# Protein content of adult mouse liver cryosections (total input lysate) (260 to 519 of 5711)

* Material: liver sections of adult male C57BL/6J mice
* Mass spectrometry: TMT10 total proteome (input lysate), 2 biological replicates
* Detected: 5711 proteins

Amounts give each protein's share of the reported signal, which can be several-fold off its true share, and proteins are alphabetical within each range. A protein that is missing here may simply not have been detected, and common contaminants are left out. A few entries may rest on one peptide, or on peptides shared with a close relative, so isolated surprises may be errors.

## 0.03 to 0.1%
* Abce1 ATP-binding cassette sub-family E member 1 [P61222]
* Acad11 Acyl-CoA dehydrogenase family member 11 [A0A0R4J0I6]
* Acad9 Complex I assembly factor ACAD9, mitochondrial [Q8JZN5]
* Acadm Medium-chain specific acyl-CoA dehydrogenase, mitochondrial [P45952]
* Acin1 Apoptotic chromatin condensation inducer in the nucleus [B8JJ92]
* Acox2 Peroxisomal acyl-coenzyme A oxidase 2 [Q9QXD1]
* Actc1 Actin, alpha cardiac muscle 1 [P68033]
* Agpat2 1-acyl-sn-glycerol-3-phosphate acyltransferase [Q059U0]
* Agxt Alanine--glyoxylate aminotransferase [O35423]
* Agxt2 Alanine--glyoxylate aminotransferase 2, mitochondrial [H7BWY3]
* Ahnak Protein Ahnak [E9Q616]
* Ak3 GTP:AMP phosphotransferase AK3, mitochondrial [Q9WTP7]
* Akr1a1 Alcohol dehydrogenase [Q540D7]
* Akr1c14 3-alpha-hydroxysteroid dehydrogenase type 1 [Q91WT7]
* Aldh16a1 Aldehyde dehydrogenase family 16 member A1 [D3Z0B9]
* Aldh1b1 Aldehyde dehydrogenase X, mitochondrial [Q9CZS1]
* Aldh3a2 Aldehyde dehydrogenase [B1ATI0]
* Aldh9a1 4-trimethylaminobutyraldehyde dehydrogenase [Q9JLJ2]
* Aox1 Aldehyde oxidase 1 [G3X8P9]
* Ap3b1 AP-3 complex subunit beta-1 [Q9Z1T1]
* Apeh Acylamino-acid-releasing enzyme [A0A0R4J107]
* Apoa1 Apolipoprotein A-I [Q00623]
* Apoe Apolipoprotein E [P08226]
* Arpc2 Actin-related protein 2/3 complex subunit 2 [Q9CVB6]
* Aspdh Aspartate dehydrogenase domain-containing protein [Q9DCQ2]
* Atad3a ATPase family AAA domain-containing protein 3A [Q925I1]
* Atp5po ATP synthase peripheral stalk subunit OSCP, mitochondrial [Q9DB20]
* Bcap31 B-cell receptor-associated protein 31 [Q61335]
* Bdh1 D-beta-hydroxybutyrate dehydrogenase, mitochondrial [D3Z2Y8]
* C1qbp Complement component 1 Q subcomponent-binding protein, mitochondrial [O35658]
* C4b Complement C4-B [P01029]
* Cald1 Protein Cald1 [E9QA15]
* Calu Calumenin [O35887]
* Cand1 Cullin-associated NEDD8-dissociated protein 1 [Q6ZQ38]
* Casq2 Calsequestrin [F6QYE1]
* Cct3 T-complex protein 1 subunit gamma [P80318]
* Cct4 T-complex protein 1 subunit delta [P80315]
* Cct7 T-complex protein 1 subunit eta [P80313]
* Ces2a Pyrethroid hydrolase Ces2a [Q8QZR3]
* Ces3a Carboxylesterase 3A [Q63880]
* Cgn Cingulin [D3YUW7]
* Chdh Choline dehydrogenase, mitochondrial [Q8BJ64]
* Clint1 Clathrin interactor 1 [Q5SUH6]
* Cox4i1 Cytochrome c oxidase subunit 4 isoform 1, mitochondrial [A2RSV8]
* Cp Ceruloplasmin [E9PZD8]
* Cpt1a Carnitine O-palmitoyltransferase 1, liver isoform [P97742]
* Crat Carnitine O-acetyltransferase [H7BX88]
* Crot Peroxisomal carnitine O-octanoyltransferase [Q9DC50]
* Cryz Quinone oxidoreductase [P47199]
* Csde1 Cold shock domain-containing protein E1 [A0A0G2JF72]
* Cse1l Exportin-2 [Q9ERK4]
* Cth Cystathionine gamma-lyase [Q8VCN5]
* Ctnna1 Catenin alpha-1 [P26231]
* Cttn Src substrate cortactin [Q60598]
* Cyb5r3 NADH-cytochrome b5 reductase 3 [Q9DCN2]
* Cycs Cytochrome c, somatic [P62897]
* Cyp2c29 Cytochrome P450 2C29 [Q64458]
* Cyp2c70 Cytochrome P450 2C70 [Q91W64]
* Cyp2d22 Cytochrome P450 CYP2D22 [Q9JKY7]
* Cyp4a12a Cytochrome P450 4A12A [Q91WL5]
* D3YVN7 Elongation factor Tu
* Ddost Dolichyl-diphosphooligosaccharide--protein glycosyltransferase 48 kDa subunit [O54734]
* Ddx5 Probable ATP-dependent RNA helicase DDX5 [Q61656]
* Dhx9 ATP-dependent RNA helicase A [A0A087WPL5]
* Dlat Dihydrolipoyllysine-residue acetyltransferase component of pyruvate dehydrogenase complex, mitochondrial [Q8BMF4]
* Dld Dihydrolipoyl dehydrogenase, mitochondrial [O08749]
* Dlst Dihydrolipoyllysine-residue succinyltransferase component of 2-oxoglutarate dehydrogenase complex, mitochondrial [Q9D2G2]
* Dpp3 Dipeptidyl peptidase 3 [Q99KK7]
* Dpp4 Dipeptidyl peptidase 4 [P28843]
* Dstn Destrin [Q4FK36]
* Ech1 Delta(3,5)-Delta(2,4)-dienoyl-CoA isomerase, mitochondrial [O35459]
* Eci1 Enoyl-CoA delta isomerase 1, mitochondrial [P42125]
* Eef1g Elongation factor 1-gamma [Q4FZK2]
* Eif3b Eukaryotic translation initiation factor 3 subunit B [Q8JZQ9]
* Eif4b Eukaryotic translation initiation factor 4B [Q8BGD9]
* Eif5b Eukaryotic translation initiation factor 5B [Q05D44]
* Enpep Glutamyl aminopeptidase [P16406]
* Etf1 Eukaryotic peptide chain release factor subunit 1 [Q8BWY3]
* Faah Fatty-acid amide hydrolase 1 [O08914]
* Fabp2 Fatty acid-binding protein, intestinal [P55050]
* Fah Fumarylacetoacetase [P35505]
* FAM120A Constitutive coactivator of PPAR-gamma-like protein 1 [Q6A0A9]
* Fdps Farnesyl pyrophosphate synthase [Q4FJN9]
* Fermt2 Fermitin family homolog 2 [Q3TLE2]
* Fgg Fibrinogen gamma chain [Q3UEM7]
* Fggy FGGY carbohydrate kinase domain-containing protein [A2AJL3]
* Flna Filamin, alpha [B7FAU9]
* Fmo1 Flavin-containing monooxygenase 1 [P50285]
* G3X9L6
* Ganab Neutral alpha-glucosidase AB [Q8BHN3]
* Gckr Glucokinase regulatory protein [Q91X44]
* Gcn1 Stalled ribosome sensor GCN1 [E9PVA8]
* Gldc Glycine dehydrogenase (decarboxylating), mitochondrial [Q91W43]
* Glyat Glycine N-acyltransferase [Q91XE0]
* Gpd2 Glycerol-3-phosphate dehydrogenase, mitochondrial [Q64521]
* Gpi Glucose-6-phosphate isomerase [P06745]
* Gpx1 Glutathione peroxidase 1 [P11352]
* Grhpr Glyoxylate reductase/hydroxypyruvate reductase [Q3T9Z2]
* Gstp1 Glutathione S-transferase P 1 [P19157]
* Gstz1 Maleylacetoacetate isomerase [Q9WVL0]
* Gusb Beta-glucuronidase [P12265]
* H1-0 Histone H1.0 [P10922]
* Hba-a1 Alpha globin 1 [Q91VB8]
* Hgd Homogentisate 1,2-dioxygenase [O09173]
* Hnrnpa2b1 Heterogeneous nuclear ribonucleoproteins A2/B1 [O88569]
* Hnrnpc Heterogeneous nuclear ribonucleoproteins C1/C2 [Q9Z204]
* Hnrnpl Heterogeneous nuclear ribonucleoprotein L [G5E924]
* Hnrnpm Heterogeneous nuclear ribonucleoprotein M [Q9D0E1]
* Hpx Hemopexin [Q91X72]
* Hsd11b1 11-beta-hydroxysteroid dehydrogenase 1 [P50172]
* Hsd17b12 Very-long-chain 3-oxoacyl-CoA reductase [O70503]
* Hsd17b2 Estradiol 17-beta-dehydrogenase 2 [P51658]
* Hsd3b5 NADPH-dependent 3-keto-steroid reductase Hsd3b5 [Q61694]
* Hsp90aa1 Heat shock protein HSP 90-alpha [P07901]
* Iars1 Isoleucine--tRNA ligase, cytoplasmic [Q8BU30]
* Iars2 Isoleucine--tRNA ligase, mitochondrial [Q8BIJ6]
* Idh3a Isocitrate dehydrogenase [NAD] subunit alpha, mitochondrial [Q9D6R2]
* Idh3b Isocitrate dehydrogenase [Q91VA7]
* Iigp1 Interferon-gamma-inducible GTPase Ifgga1 protein [J7NNX8]
* Inmt Indolethylamine N-methyltransferase [P40936]
* Ivd Isovaleryl-CoA dehydrogenase, mitochondrial [Q9JHI5]
* Kmo Kynurenine 3-monooxygenase [Q91WN4]
* Kyat3 Kynurenine--oxoglutarate transaminase 3 [Q71RI9]
* Ldhb L-lactate dehydrogenase B chain [P16125]
* Lman2 Vesicular integral-membrane protein VIP36 [Q9DBH5]
* Lmna Prelamin-A/C [P48678]
* Lmnb1 Lamin-B1 [P14733]
* Lonp1 Lon protease homolog, mitochondrial [Q8CGK3]
* Lonp2 Lon protease homolog 2, peroxisomal [Q9DBN5]
* Lta4h Leukotriene A-4 hydrolase [P24527]
* Maob Amine oxidase [flavin-containing] B [Q8BW75]
* Mars Methionine--tRNA ligase, cytoplasmic [E9QB02]
* Mccc1 Methylcrotonoyl-CoA carboxylase subunit alpha, mitochondrial [Q99MR8]
* Mccc2 Methylcrotonoyl-CoA carboxylase beta chain, mitochondrial [B2RUK5]
* Me1 NADP-dependent malic enzyme [P06801]
* Mia3 Melanoma inhibitory activity protein 3 [J3KMH5]
* Mllt4 Afadin [D3YUD2]
* Mmut Methylmalonyl-CoA mutase, mitochondrial [P16332]
* Mtdh Protein LYRIC [F6ZQL0]
* Mug1 Murinoglobulin-1 [P28665]
* Mvp Major vault protein [E9Q3X0]
* Mybpc3 Myosin-binding protein C, cardiac-type [E9Q9T8]
* Myh10 Myosin-10 [Q5SV64]
* Myl3 Myosin light chain 3 [A0A0G2JDW2]
* Mylk Myosin light chain kinase, smooth muscle [B1B1A8]
* Myo18a Myo18a protein [B2RRE2]
* Myo6 Unconventional myosin-VI [E9PVU0]
* Ndufa9 NADH dehydrogenase [ubiquinone] 1 alpha subcomplex subunit 9, mitochondrial [A0A0R3P9C8]
* Nit2 Omega-amidase NIT2 [Q9JHW2]
* Nnt NAD(P) transhydrogenase, mitochondrial [Q61941]
* Nolc1 Nucleolar and coiled-body phosphoprotein 1 [E9Q5C9]
* Oat Ornithine aminotransferase, mitochondrial [P29758]
* Oxct1 Succinyl-CoA:3-ketoacid coenzyme A transferase 1, mitochondrial [Q9D0K2]
* Pa2g4 Proliferation-associated protein 2G4 [P50580]
* Pbld2 Phenazine biosynthesis-like domain-containing protein 2 [Q9CXN7]
* Pccb Propionyl-CoA carboxylase beta chain, mitochondrial [Q99MN9]
* Pck1 Phosphoenolpyruvate carboxykinase, cytosolic [GTP] [Q9Z2V4]
* Pcyt2 Ethanolamine-phosphate cytidylyltransferase [A2ABY3]
* Pdcd6ip Programmed cell death 6-interacting protein [Q9WU78]
* Pdha1 Pyruvate dehydrogenase E1 component subunit alpha, somatic form, mitochondrial [P35486]
* Pdhb Pyruvate dehydrogenase E1 component subunit beta, mitochondrial [Q9D051]
* Pdzk1 Na(+)/H(+) exchange regulatory cofactor NHE-RF3 [A0A0R4J1V0]
* Pgd 6-phosphogluconate dehydrogenase, decarboxylating [Q9DCD0]
* Phb1 Prohibitin 1 [P67778]
* Phb2 Prohibitin-2 [O35129]
* Plin2 Perilipin-2 [P43883]
* Pls3 Plastin-3 [B1AX58]
* Prdx2 Peroxiredoxin-2 [Q61171]
* Prdx3 Thioredoxin-dependent peroxide reductase, mitochondrial [P20108]
* Prdx6 Peroxiredoxin-6 [D3Z0Y2]
* Prep Prolyl endopeptidase [Q543B9]
* Prodh Proline dehydrogenase 1, mitochondrial [Q9WU79]
* Prpf8 Pre-mRNA-processing-splicing factor 8 [Q99PV0]
* Psma3 Proteasome subunit alpha type-3 [O70435]
* Psma6 Proteasome subunit alpha type-6 [Q9QUM9]
* Psma7 Proteasome subunit alpha type [Q542H2]
* Psmc1 26S proteasome regulatory subunit 4 [P62192]
* Psmd1 26S proteasome non-ATPase regulatory subunit 1 [Q3TXS7]
* Psmd2 26S proteasome non-ATPase regulatory subunit 2 [Q3TKV1]
* Psmd3 26S proteasome non-ATPase regulatory subunit 3 [P14685]
* Qdpr Dihydropteridine reductase [Q8BVI4]
* Qprt Nicotinate-nucleotide pyrophosphorylase [carboxylating] [Q91X91]
* Rab1a Protein Rab1a [Q5SW88]
* Rack1 Small ribosomal subunit protein RACK1 [P68040]
* Rars1 Arginine--tRNA ligase, cytoplasmic [Q9D0I9]
* Rida 2-iminobutanoate/2-iminopropanoate deaminase [P52760]
* Rpl10a Ribosomal protein [Q5XJF6]
* Rpl13 Large ribosomal subunit protein eL13 [P47963]
* Rpl14 Large ribosomal subunit protein eL14 [Q9CR57]
* Rpl17 Large ribosomal subunit protein uL22 [Q9CPR4]
* Rpl18 Large ribosomal subunit protein eL18 [P35980]
* Rpl18a Large ribosomal subunit protein eL20 [P62717]
* Rpl24 Large ribosomal subunit protein eL24 [Q8BP67]
* Rpl26 Large ribosomal subunit protein uL24 [P61255]
* Rpl37 Large ribosomal subunit protein eL37 [Q9D823]
* Rpl7a Large ribosomal subunit protein eL8 [P12970]
* Rplp0 Large ribosomal subunit protein uL10 [P14869]
* Rps20 Small ribosomal subunit protein uS10 [P60867]
* Rps27a Ubiquitin-ribosomal protein eS31 fusion protein [P62983]
* Rps8 Small ribosomal subunit protein eS8 [P62242]
* Rps9 40S ribosomal protein S9 [D3YWH9]
* Scd1 Acyl-CoA desaturase 1 [P13516]
* Sdhb Succinate dehydrogenase [ubiquinone] iron-sulfur subunit, mitochondrial [Q9CQA3]
* Sds L-serine dehydratase/L-threonine deaminase [Q3UEN6]
* Sec31a Protein transport protein Sec31A [Q3UPL0]
* Sec63 Translocation protein SEC63 homolog [Q8VHE0]
* Selenbp2 Selenium-binding protein 2 [Q63836]
* Sephs2 Selenide, water dikinase 2 [P97364]
* Serbp1 SERPINE1 mRNA-binding protein 1 [Q9CY58]
* Serpina3k Serine (or cysteine) peptidase inhibitor, clade A, member 3K [A0A0R4J0I1]
* Sf3b1 Splicing factor 3B subunit 1 [G5E866]
* Slc25a15 Mitochondrial ornithine transporter 1 [Q543E2]
* Slc25a20 Mitochondrial carnitine/acylcarnitine carrier protein [Q9Z2Z6]
* Slc25a3 MCG10343, isoform CRA_b [G5E902]
* Slc25a4 ADP/ATP translocase 1 [P48962]
* Slc25a5 ADP/ATP translocase 2 [P51881]
* Slc38a3 Sodium-coupled neutral amino acid transporter 3 [Q9DCP2]
* Smc1a Structural maintenance of chromosomes protein 1A [Q9CU62]
* Sod1 Superoxide dismutase [Cu-Zn] [P08228]
* Sod2 Superoxide dismutase [Mn], mitochondrial [P09671]
* Sptb Spectrin beta 1 [Q3UGX2]
* Srl Sarcalumenin [Q7TQ48]
* Srsf1 Serine/arginine-rich-splicing factor 1 [H7BX95]
* Ssb Lupus La protein homolog [P32067]
* Stbd1 Starch-binding domain-containing protein 1 [Q8C7E7]
* Stt3a Dolichyl-diphosphooligosaccharide--protein glycosyltransferase subunit STT3A [P46978]
* Suclg1 Succinate--CoA ligase [ADP/GDP-forming] subunit alpha, mitochondrial [Q9WUM5]
* Sult2a8 Sulfotransferase 2A8 [Q8BGL3]
* Suox Sulfite oxidase, mitochondrial [Q8R086]
* Syncrip Heterogeneous nuclear ribonucleoprotein Q [A0A0R4J259]
* Taldo1 Transaldolase [Q93092]
* Tcof1 Treacle protein [H3BL37]
* Tcp1 T-complex protein 1 subunit alpha [P11983]
* Tecr Very-long-chain enoyl-CoA reductase [Q9CY27]
* Tgm2 Protein-glutamine gamma-glutamyltransferase 2 [P21981]
* Thrap3 Thyroid hormone receptor-associated protein 3 [Q569Z6]
* Timm44 Mitochondrial import inner membrane translocase subunit TIM44 [O35857]
* Tjp1 Tight junction protein ZO-1 [B9EHJ3]
* Tln2 Talin-2 [E9PUM4]
* Tmem205 Transmembrane protein 205 [Q91XE8]
* Tmem214 Transmembrane protein 214 [Q8BM55]
* Tmt1b Thiol S-methyltransferase TMT1B [Q9DD20]
* Tpi1 Triosephosphate isomerase [P17751]
* Tpm1 Tropomyosin alpha-1 chain [F8WID5]
* Tpp2 Tripeptidyl-peptidase 2 [Q64514]
* Tpr Nucleoprotein TPR [F6ZDS4]
* Trap1 Heat shock protein 75 kDa, mitochondrial [Q9CQN1]
* Tst Thiosulfate sulfurtransferase [P52196]
* Ubr4 E3 ubiquitin-protein ligase UBR4 [A2AN08]
* Ufl1 E3 UFM1-protein ligase 1 [Q8CCJ3]
* Uggt1 UDP-glucose:glycoprotein glucosyltransferase 1 [Q6P5E4]
* Ugt1a1 UDP-glucuronosyltransferase 1A1 [Q63886]
* Ugt1a6b UDP-glucuronosyltransferase [K9J7B2]
* Ugt2b36 UDP-glucuronosyltransferase [Q3UEP4]
* Uqcrc1 Cytochrome b-c1 complex subunit 1, mitochondrial [Q9CZ13]
* Utrn Protein Utrn [E9Q6R7]
* Vdac2 Voltage-dependent anion-selective channel protein 2 [G3UX26]
* Vim Vimentin [P20152]
* Vps13c Intermembrane lipid transfer protein VPS13C [Q8BX70]
* Ywhae 14-3-3 protein epsilon [P62259]